== Probable Resistance-Nodulation-Cell Division (RND) efflux membrane fusion protein (PA3677), Pseudomonas aeruginosa ==

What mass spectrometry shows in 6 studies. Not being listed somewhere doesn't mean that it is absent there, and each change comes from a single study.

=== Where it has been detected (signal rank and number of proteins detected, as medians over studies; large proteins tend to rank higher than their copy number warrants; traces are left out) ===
- cultured cells; no. 1900 of 3300 (4 studies, 1300 to 2100)
- cultured cells (Pseudomonas aeruginosa with Pseudomonas phage WCHPA-P1); no. 2300 of 3400 (1 study)

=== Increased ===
- carbenicillin (4 h) vs untreated 4 h control, in Pseudomonas aeruginosa clinical isolate LESB58 grown in cation-adjusted Mueller-Hinton broth: 1.7× (n=4)

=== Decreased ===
- oxaborole-resistant mutant 5 vs wild type, in Pseudomonas aeruginosa cultured in LB medium to early stationary phase: 1.6× (n=4)
- oxaborole-resistant mutant 7 vs wild type, in Pseudomonas aeruginosa cultured in LB medium to early stationary phase: 1.5× (n=4)
- oxaborole-resistant mutant 11 vs wild type, in Pseudomonas aeruginosa cultured in LB medium to early stationary phase: 2.3× (n=4)
- 10 µM D3 vs DMSO, in Pseudomonas aeruginosa PAO1 cells: 2.5× (n=4)